== PRC domain protein (HVO_1964) in Haloferax volcanii ==

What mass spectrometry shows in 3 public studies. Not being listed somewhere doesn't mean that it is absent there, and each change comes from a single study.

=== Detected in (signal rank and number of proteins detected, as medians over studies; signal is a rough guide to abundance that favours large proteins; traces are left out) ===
- cultured cells	no. 450 of 2100 (2 studies, 180 to 720)

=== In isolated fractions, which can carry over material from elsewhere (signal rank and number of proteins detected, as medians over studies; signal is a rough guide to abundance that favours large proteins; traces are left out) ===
- cultured cells, soluble fraction	no. 160 of 2200 (1 study)
- cultured cells, membranes	no. 370 of 2200 (1 study)